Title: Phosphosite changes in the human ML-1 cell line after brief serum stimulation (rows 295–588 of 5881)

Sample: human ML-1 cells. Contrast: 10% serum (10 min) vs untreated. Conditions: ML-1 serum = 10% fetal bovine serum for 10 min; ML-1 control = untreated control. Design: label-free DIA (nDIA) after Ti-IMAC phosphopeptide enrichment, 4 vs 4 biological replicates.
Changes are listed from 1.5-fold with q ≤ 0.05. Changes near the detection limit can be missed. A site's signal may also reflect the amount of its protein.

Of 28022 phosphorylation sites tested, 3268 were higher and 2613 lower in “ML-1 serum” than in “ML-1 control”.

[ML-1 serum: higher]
gene	site	protein_id	description	fold_change
IKBKB	S675	O14920	Inhibitor of nuclear factor kappa-B kinase subunit beta	58x
UBAP2L	S859	Q14157	Ubiquitin-associated protein 2-like	57x
CNNM3	S661	Q8NE01	Metal transporter CNNM3	57x
NR3C1	S134	P04150	Glucocorticoid receptor	57x
AKAP1	S107	Q92667	A-kinase anchor protein 1, mitochondrial	57x
MTSS2	S580	Q765P7	Protein MTSS 2	56x
AHCTF1	S2212	Q8WYP5	Protein ELYS	56x
TOP2B	S1452	Q02880	DNA topoisomerase 2-beta	56x
OSBPL5	S35	Q9H0X9	Oxysterol-binding protein-related protein 5	55x
EPS8	S203	Q12929	Epidermal growth factor receptor kinase substrate 8	55x
MDC1	T1343	Q14676	Mediator of DNA damage checkpoint protein 1	55x
SNX2	S117	O60749	Sorting nexin-2	54x
AHNAK	T4430	Q09666	Neuroblast differentiation-associated protein AHNAK	54x
S1PR2	S343	O95136	Sphingosine 1-phosphate receptor 2	54x
EP400P1	S154	Q6ZTU2	Putative EP400-like protein	54x
SRRM2	S2335	Q9UQ35	Serine/arginine repetitive matrix protein 2	54x
POLD2	S257	P49005	DNA polymerase delta subunit 2	53x
PRKCI	S8	P41743	Protein kinase C iota type	53x
EPRS1	S880	P07814	Bifunctional glutamate/proline--tRNA ligase	53x
PLEC	S4670	Q15149	Plectin	52x
SP4	S638	Q02446	Transcription factor Sp4	52x
SEMA6B	T805	Q9H3T3	Semaphorin-6B	51x
NCOA5	T379	Q9HCD5	Nuclear receptor coactivator 5	51x
DLGAP4	S620	Q9Y2H0	Disks large-associated protein 4	51x
MAGI3	S1322	Q5TCQ9	Membrane-associated guanylate kinase, WW and PDZ domain-containing protein 3	50x
AKT3	S472	Q9Y243	RAC-gamma serine/threonine-protein kinase	50x
PRKAA1	S184	Q13131	5'-AMP-activated protein kinase catalytic subunit alpha-1	50x
SIK1B	S437	A0A0B4J2F2		50x
TRIO	S2440	O75962	Triple functional domain protein	49x
SMARCE1	T22	Q969G3	SWI/SNF-related matrix-associated actin-dependent regulator of chromatin subfamily E member 1	49x
ZNF629	S706	Q9UEG4	Zinc finger protein 629	48x
EPRS1	S883	P07814	Bifunctional glutamate/proline--tRNA ligase	48x
ARID1B	S1952	Q8NFD5	AT-rich interactive domain-containing protein 1B	48x
CXXC5	S48	Q7LFL8	CXXC-type zinc finger protein 5	48x
CBLB	S480	Q13191	E3 ubiquitin-protein ligase CBL-B	48x
CRTC2	T458	Q53ET0	CREB-regulated transcription coactivator 2	47x
PDXDC1	T414	Q6P996	Pyridoxal-dependent decarboxylase domain-containing protein 1	46x
CIC	S2298	Q96RK0	Protein capicua homolog	46x
HSF1	S344	Q00613	Heat shock factor protein 1	46x
PDZD8	S957	Q8NEN9	PDZ domain-containing protein 8	45x
ARAF	S212	P10398	Serine/threonine-protein kinase A-Raf	45x
DTL	S485	Q9NZJ0	Denticleless protein homolog	45x
SUPT20H	S492	Q8NEM7	Transcription factor SPT20 homolog	44x
LIN54	S667	Q6MZP7	Protein lin-54 homolog	44x
SHC1	T386	P29353	SHC-transforming protein 1	44x
NFATC1	S245	O95644	Nuclear factor of activated T-cells, cytoplasmic 1	44x
VSIR	S264	Q9H7M9	V-type immunoglobulin domain-containing suppressor of T-cell activation	44x
PIKFYVE	S23	Q9Y2I7	1-phosphatidylinositol 3-phosphate 5-kinase	44x
GAB2	S480	Q9UQC2	GRB2-associated-binding protein 2	44x
TCF4	S140	P15884	Transcription factor 4	43x
EYA4	S139	O95677	Protein phosphatase EYA4	42x
DENND5A	S836	Q6IQ26	DENN domain-containing protein 5A	42x
ASAP1	S785	Q9ULH1	Arf-GAP with SH3 domain, ANK repeat and PH domain-containing protein 1	42x
WASHC2A	S836	Q641Q2	WASH complex subunit 2A	41x
CTTNBP2NL	S443	Q9P2B4	CTTNBP2 N-terminal-like protein	41x
PICALM	S307	Q13492	Phosphatidylinositol-binding clathrin assembly protein	41x
PTPN13	S442	Q12923	Tyrosine-protein phosphatase non-receptor type 13	40x
DHX29	S71	Q7Z478	ATP-dependent RNA helicase DHX29	40x
POM121C	S692	A8CG34	Nuclear envelope pore membrane protein POM 121C	40x
DOCK7	S896	Q96N67	Dedicator of cytokinesis protein 7	39x
ACACA	S48	Q13085	Acetyl-CoA carboxylase 1	39x
FCHO2	T453	Q0JRZ9	F-BAR domain only protein 2	39x
KIDINS220	S1362	Q9ULH0	Kinase D-interacting substrate of 220 kDa	39x
PHF1	S420	O43189	PHD finger protein 1	38x
PPP1R3D	T54	O95685	Protein phosphatase 1 regulatory subunit 3D	37x
MYCBP2	S2687	O75592	E3 ubiquitin-protein ligase MYCBP2	37x
SASH1	S399	O94885	SAM and SH3 domain-containing protein 1	37x
PABPC4	S39	Q13310	Polyadenylate-binding protein 4	37x
ZFYVE16	S903	Q7Z3T8	Zinc finger FYVE domain-containing protein 16	37x
ZFP36L2	T238	P47974	mRNA decay activator protein ZFP36L2	37x
FBXO42	S373	Q6P3S6	F-box only protein 42	37x
CNNM1	S850	Q9NRU3	Metal transporter CNNM1	37x
RAI1	S117	Q7Z5J4	Retinoic acid-induced protein 1	37x
RAPH1	S536	Q70E73	Ras-associated and pleckstrin homology domains-containing protein 1	36x
PPP1R3D	S23	O95685	Protein phosphatase 1 regulatory subunit 3D	36x
ZNF185	S64	O15231	Zinc finger protein 185	36x
EPB41L5	S521	Q9HCM4	Band 4.1-like protein 5	36x
TAF10	T48	Q12962	Transcription initiation factor TFIID subunit 10	36x
LMTK2	S1397	Q8IWU2	Serine/threonine-protein kinase LMTK2	35x
NHS	S292	Q6T4R5	Actin remodeling regulator NHS	35x
KIDINS220	S1359	Q9ULH0	Kinase D-interacting substrate of 220 kDa	35x
SP110	S173	Q9HB58	Sp110 nuclear body protein	35x
UVRAG	S482	Q9P2Y5	UV radiation resistance-associated gene protein	35x
CEP170	T1533	Q5SW79	Centrosomal protein of 170 kDa	35x
ARHGEF10	T409	O15013	Rho guanine nucleotide exchange factor 10	35x
ARHGEF11	S16	O15085	Rho guanine nucleotide exchange factor 11	35x
LZTS2	S242	Q9BRK4	Leucine zipper putative tumor suppressor 2	35x
PSD3	T805	Q9NYI0	PH and SEC7 domain-containing protein 3	35x
NEDD1	S411	Q8NHV4	Protein NEDD1	35x
PTPRK	T860	Q15262	Receptor-type tyrosine-protein phosphatase kappa	35x
MARK3	S380	P27448	MAP/microtubule affinity-regulating kinase 3	35x
EEIG1	S204	Q5T9C2	Early estrogen-induced gene 1 protein	35x
BCLAF3	Y74	A2AJT9	BCLAF1 and THRAP3 family member 3	34x
TRERF1	T709	Q96PN7	Transcriptional-regulating factor 1	34x
KDM3B	S1251	Q7LBC6	Lysine-specific demethylase 3B	34x
GTF2I	T703	P78347	General transcription factor II-I	34x
ITSN1	S208	Q15811	Intersectin-1	34x
RAB11FIP1	S356	Q6WKZ4	Rab11 family-interacting protein 1	34x
STK17B	S10	O94768	Serine/threonine-protein kinase 17B	34x
RAI1	S1358	Q7Z5J4	Retinoic acid-induced protein 1	33x
C2CD4C	S262	Q8TF44	C2 calcium-dependent domain-containing protein 4C	33x
LMF1	T20	Q96S06	Lipase maturation factor 1	33x
NUP214	S537	P35658	Nuclear pore complex protein Nup214	33x
SYNM	S1241	O15061	Synemin	33x
MKI67	S3128	P46013	Proliferation marker protein Ki-67	32x
LARP1B	Y457	Q659C4	La-related protein 1B	32x
FLNC	S2623	Q14315	Filamin-C	32x
TBKBP1	S351	A7MCY6	TANK-binding kinase 1-binding protein 1	32x
GIGYF2	S19	Q6Y7W6	GRB10-interacting GYF protein 2	32x
CDK12	S614	Q9NYV4	Cyclin-dependent kinase 12	31x
NEK4	S377	P51957	Serine/threonine-protein kinase Nek4	31x
PLEKHM1	S435	Q9Y4G2	Pleckstrin homology domain-containing family M member 1	31x
SRRM2	S1311	Q9UQ35	Serine/arginine repetitive matrix protein 2	31x
DCAF11	S7	Q8TEB1	DDB1- and CUL4-associated factor 11	31x
MINDY2	S94	Q8NBR6	Ubiquitin carboxyl-terminal hydrolase MINDY-2	31x
MAPKAPK2	T25	P49137	MAP kinase-activated protein kinase 2	30x
MAPKAPK2	T334	P49137	MAP kinase-activated protein kinase 2	30x
ZDHHC8	S453	Q9ULC8	Palmitoyltransferase ZDHHC8	30x
SARG	S560	Q9BW04	Specifically androgen-regulated gene protein	30x
EFR3B	S216	Q9Y2G0	Protein EFR3 homolog B	30x
ARHGAP23	S221	Q9P227	Rho GTPase-activating protein 23	30x
POLM	S14	Q9NP87	DNA-directed DNA/RNA polymerase mu	30x
RIF1	S1663	Q5UIP0	Telomere-associated protein RIF1	30x
TMEM209	S201	Q96SK2	Transmembrane protein 209	30x
GGA2	S177	Q9UJY4	ADP-ribosylation factor-binding protein GGA2	30x
LIMCH1	S511	Q9UPQ0	LIM and calponin homology domains-containing protein 1	29x
OSBPL10	S232	Q9BXB5	Oxysterol-binding protein-related protein 10	29x
BECN1	S90	Q14457	Beclin-1	29x
ARPC4	T2	P59998	Actin-related protein 2/3 complex subunit 4	29x
CDCA5	T111	Q96FF9	Sororin	29x
BMS1	S396	Q14692	Ribosome biogenesis protein BMS1 homolog	29x
SMAD2	S458	Q15796	Mothers against decapentaplegic homolog 2	28x
SHROOM3	S1421	Q8TF72	Protein Shroom3	28x
CAMSAP1	T1144	Q5T5Y3	Calmodulin-regulated spectrin-associated protein 1	28x
BOP1	Y122	Q14137	Ribosome biogenesis protein BOP1	28x
ABL1	S977	P00519	Tyrosine-protein kinase ABL1	28x
HUWE1	S2266	Q7Z6Z7	E3 ubiquitin-protein ligase HUWE1	28x
COPZ1	S166	P61923	Coatomer subunit zeta-1	28x
PPP1R12B	S839	O60237	Protein phosphatase 1 regulatory subunit 12B	28x
EMD	S110	P50402	Emerin	28x
CBLL1	S290	Q75N03	E3 ubiquitin-protein ligase Hakai	28x
PTPN13	S915	Q12923	Tyrosine-protein phosphatase non-receptor type 13	27x
GLI3	S907	P10071	Transcriptional activator GLI3	27x
TNS1	Y891	Q9HBL0	Tensin-1	27x
NBEA	S1717	Q8NFP9	Neurobeachin	27x
MYLK	S1773	Q15746	Myosin light chain kinase, smooth muscle	27x
R3HDM1	S299	Q15032	R3H domain-containing protein 1	27x

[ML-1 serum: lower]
symbol	residue	protein_id	protein_name	fold_change
C2CD5	S281	Q86YS7	C2 domain-containing protein 5	49x
SSH2	S487	Q76I76	Protein phosphatase Slingshot homolog 2	48x
TLN1	S729	Q9Y490	Talin-1	48x
KIAA0753	S672	Q2KHM9	Protein moonraker	48x
PIK3AP1	S759	Q6ZUJ8	Phosphoinositide 3-kinase adapter protein 1	48x
ARAP3	S128	Q8WWN8	Arf-GAP with Rho-GAP domain, ANK repeat and PH domain-containing protein 3	48x
TANC2	S1530	Q9HCD6	Protein TANC2	47x
MAST2	S1644	Q6P0Q8	Microtubule-associated serine/threonine-protein kinase 2	46x
RCOR3	S234	Q9P2K3	REST corepressor 3	46x
CNNM3	T665	Q8NE01	Metal transporter CNNM3	46x
NFIB	T359	O00712	Nuclear factor 1 B-type	46x
DVL2	S143	O14641	Segment polarity protein dishevelled homolog DVL-2	45x
DLG5	S1118	Q8TDM6	Disks large homolog 5	45x
AFF1	T372	P51825	AF4/FMR2 family member 1	45x
STRA6	T620	Q9BX79	Receptor for retinol uptake STRA6	45x
ARHGAP17	S704	Q68EM7	Rho GTPase-activating protein 17	45x
SRSF1	S205	Q07955	Serine/arginine-rich splicing factor 1	44x
TNIP1	S442	Q15025	TNFAIP3-interacting protein 1	44x
LRP12	T655	Q9Y561	Low-density lipoprotein receptor-related protein 12	44x
BCL9L	S942	Q86UU0	B-cell CLL/lymphoma 9-like protein	44x
SIK1B	S644	A0A0B4J2F2		44x
SOS2	S1132	Q07890	Son of sevenless homolog 2	44x
HP1BP3	S248	Q5SSJ5	Heterochromatin protein 1-binding protein 3	43x
ATP6V1G2	S3	O95670	V-type proton ATPase subunit G 2	43x
SLCO3A1	S671	Q9UIG8	Solute carrier organic anion transporter family member 3A1	43x
CLASP1	S649	Q7Z460	CLIP-associating protein 1	42x
USP15	S242	Q9Y4E8	Ubiquitin carboxyl-terminal hydrolase 15	42x
IFI16	S166	Q16666	Gamma-interferon-inducible protein 16	41x
SHROOM2	T219	Q13796	Protein Shroom2	41x
PI4KA	S1466	P42356	Phosphatidylinositol 4-kinase alpha	41x
NAV2	S1869	Q8IVL1	Neuron navigator 2	40x
BCR	S369	P11274	Breakpoint cluster region protein	40x
DEPDC5	S496	O75140	GATOR1 complex protein DEPDC5	40x
MYPOP	S178	Q86VE0	Myb-related transcription factor, partner of profilin	40x
TASOR2	T2011	Q5VWN6	Protein TASOR 2	40x
RASAL2	S634	Q9UJF2	Ras GTPase-activating protein nGAP	40x
LARP1	S851	Q6PKG0	La-related protein 1	39x
APBB3	S440	O95704	Amyloid-beta A4 precursor protein-binding family B member 3	39x
EPS8	S787	Q12929	Epidermal growth factor receptor kinase substrate 8	39x
CNBP	S47	P62633	CCHC-type zinc finger nucleic acid binding protein	39x
OFD1	S844	O75665	Centriole and centriolar satellite protein OFD1	39x
CDC42EP1	T162	Q00587	Cdc42 effector protein 1	39x
DAPK1	S760	P53355	Death-associated protein kinase 1	39x
SREK1	S184	Q8WXA9	Splicing regulatory glutamine/lysine-rich protein 1	39x
JMJD1C	S1228	Q15652	Probable JmjC domain-containing histone demethylation protein 2C	39x
MED1	S1433	Q15648	Mediator of RNA polymerase II transcription subunit 1	38x
PRDM8	T378	Q9NQV8	PR domain zinc finger protein 8	38x
SYNPO	S548	Q8N3V7	Synaptopodin	38x
AKAP11	S422	Q9UKA4	A-kinase anchor protein 11	38x
FLII	T878	Q13045	Protein flightless-1 homolog	37x
MAGEB6	S68	Q8N7X4	Melanoma-associated antigen B6	37x
CDC42EP1	S106	Q00587	Cdc42 effector protein 1	37x
TEX2	S266	Q8IWB9	Testis-expressed protein 2	36x
CSTF2	Y115	P33240	Cleavage stimulation factor subunit 2	36x
ZNF513	S518	Q8N8E2	Zinc finger protein 513	36x
MAP4K4	S677	O95819	Mitogen-activated protein kinase kinase kinase kinase 4	36x
RANGAP1	S442	P46060	Ran GTPase-activating protein 1	36x
ARL3	T46	P36405	ADP-ribosylation factor-like protein 3	35x
GPRIN3	S616	Q6ZVF9	G protein-regulated inducer of neurite outgrowth 3	35x
SEC14L1	S648	Q92503	SEC14-like protein 1	35x
RABEPK	T132	Q7Z6M1	Rab9 effector protein with kelch motifs	35x
NOTCH2	T1802	Q04721	Neurogenic locus notch homolog protein 2	35x
ELK3	S115	P41970	ETS domain-containing protein Elk-3	35x
CAPG	S15	P40121	Macrophage-capping protein	35x
CRK	S83	P46108	Adapter molecule crk	35x
KIF1A	S1370	Q12756	Kinesin-like protein KIF1A	34x
NCOA4	S456	Q13772	Nuclear receptor coactivator 4	34x
RPS13	S48	P62277	Small ribosomal subunit protein uS15	34x
KLF3	S96	P57682	Krueppel-like factor 3	34x
FGD6	S554	Q6ZV73	FYVE, RhoGEF and PH domain-containing protein 6	34x
RICTOR	S1591	Q6R327	Rapamycin-insensitive companion of mTOR	33x
FMNL3	S93	Q8IVF7	Formin-like protein 3	33x
ZDHHC5	T411	Q9C0B5	Palmitoyltransferase ZDHHC5	33x
EFR3A	T418	Q14156	Protein EFR3 homolog A	33x
CFAP410	S203	O43822	Cilia- and flagella-associated protein 410	33x
DLG5	S888	Q8TDM6	Disks large homolog 5	33x
DIAPH3	S26	Q9NSV4	Protein diaphanous homolog 3	32x
GAB1	S253	Q13480	GRB2-associated-binding protein 1	32x
FSBP	S193	O95073	Fibrinogen silencer-binding protein	32x
RAPGEF6	S1236	Q8TEU7	Rap guanine nucleotide exchange factor 6	32x
TRERF1	S621	Q96PN7	Transcriptional-regulating factor 1	32x
MAP3K3	S176	Q99759	Mitogen-activated protein kinase kinase kinase 3	32x
PKN1	S573	Q16512	Serine/threonine-protein kinase N1	32x
PALLD	S1333	Q8WX93	Palladin	31x
VIM	S26	P08670	Vimentin	31x
ABCC5	S19	O15440	ATP-binding cassette sub-family C member 5	31x
ULK1	S403	O75385	Serine/threonine-protein kinase ULK1	31x
KALRN	S1713	O60229	Kalirin	31x
PPP1R9B	T193	Q96SB3	Neurabin-2	31x
CLINT1	S485	Q14677	Clathrin interactor 1	31x
ETV6	S16	P41212	Transcription factor ETV6	31x
TLK2	S46	Q86UE8	Serine/threonine-protein kinase tousled-like 2	31x
RAI14	S286	Q9P0K7	Ankycorbin	31x
FAM167A	S45	Q96KS9	Protein FAM167A	30x
DLGAP5	S618	Q15398	Disks large-associated protein 5	30x
VPS13D	S2983	Q5THJ4	Intermembrane lipid transfer protein VPS13D	30x
ARHGAP42	S756	A6NI28	Rho GTPase-activating protein 42	30x
PARD3B	S368	Q8TEW8	Partitioning defective 3 homolog B	30x
PTPN13	S302	Q12923	Tyrosine-protein phosphatase non-receptor type 13	30x
NUP214	S1275	P35658	Nuclear pore complex protein Nup214	30x
LSM8	S49	O95777	U6 snRNA-associated Sm-like protein LSm8	30x
SEC16A	S187	O15027	Protein transport protein Sec16A	30x
MTSS2	S300	Q765P7	Protein MTSS 2	30x
EIF2D	S361	P41214	Eukaryotic translation initiation factor 2D	30x
ZC3H12A	T98	Q5D1E8	Endoribonuclease ZC3H12A	29x
PAK2	T60	Q13177	Serine/threonine-protein kinase PAK 2	29x
ASAP1	S16	Q9ULH1	Arf-GAP with SH3 domain, ANK repeat and PH domain-containing protein 1	29x
AAK1	S18	Q2M2I8	AP2-associated protein kinase 1	29x
TAOK1	S965	Q7L7X3	Serine/threonine-protein kinase TAO1	29x
CAMSAP1	S793	Q5T5Y3	Calmodulin-regulated spectrin-associated protein 1	29x
TBC1D4	S591	O60343	TBC1 domain family member 4	29x
SEMA6A	S924	Q9H2E6	Semaphorin-6A	29x
PCBP1	T255	Q15365	Poly(rC)-binding protein 1	28x
KIAA0930	S289	Q6ICG6	Uncharacterized protein KIAA0930	28x
NEK1	S418	Q96PY6	Serine/threonine-protein kinase Nek1	28x
HIVEP3	T892	Q5T1R4	Transcription factor HIVEP3	28x
PPP1R13L	S282	Q8WUF5	RelA-associated inhibitor	28x
SIPA1L3	S1619	O60292	Signal-induced proliferation-associated 1-like protein 3	28x
TRIM27	S512	P14373	Zinc finger protein RFP	27x
BLTP1	S1206	Q2LD37	Bridge-like lipid transfer protein family member 1	27x
UIMC1	S205	Q96RL1	BRCA1-A complex subunit RAP80	27x
SCEL	S524	O95171	Sciellin	27x
MARK2	S471	Q7KZI7	Serine/threonine-protein kinase MARK2	27x
PHKA2	S979	P46019	Phosphorylase b kinase regulatory subunit alpha, liver isoform	27x
CIT	S1328	O14578	Citron Rho-interacting kinase	27x
MAML1	S45	Q92585	Mastermind-like protein 1	27x
PHLDB2	S308	Q86SQ0	Pleckstrin homology-like domain family B member 2	27x
IFI16	S168	Q16666	Gamma-interferon-inducible protein 16	27x
AKAP9	Y3839	Q99996	A-kinase anchor protein 9	27x
TNKS1BP1	S1541	Q9C0C2	182 kDa tankyrase-1-binding protein	27x
NECAB3	S204	Q96P71	N-terminal EF-hand calcium-binding protein 3	27x
BLTP1	S2764	Q2LD37	Bridge-like lipid transfer protein family member 1	26x
SHC1	S388	P29353	SHC-transforming protein 1	26x
PPP1R37	S597	O75864	Protein phosphatase 1 regulatory subunit 37	26x
SEMA4B	S835	Q9NPR2	Semaphorin-4B	26x
VDAC1	T250	P21796	Non-selective voltage-gated ion channel VDAC1	26x
TOP2B	S1454	Q02880	DNA topoisomerase 2-beta	26x
MEX3C	S320	Q5U5Q3	RNA-binding E3 ubiquitin-protein ligase MEX3C	26x
CARMIL1	S880	Q5VZK9	F-actin-uncapping protein LRRC16A	26x
SOS1	S1210	Q07889	Son of sevenless homolog 1	26x
MICAL3	S1998	Q7RTP6	[F-actin]-monooxygenase MICAL3	26x
UBE2K	S159	P61086	Ubiquitin-conjugating enzyme E2 K	26x
AHNAK	T5364	Q09666	Neuroblast differentiation-associated protein AHNAK	25x
CARMIL2	T1203	Q6F5E8	Capping protein, Arp2/3 and myosin-I linker protein 2	25x
STX10	S108	O60499	Syntaxin-10	25x
CDK12	S332	Q9NYV4	Cyclin-dependent kinase 12	25x
NAV2	S1236	Q8IVL1	Neuron navigator 2	25x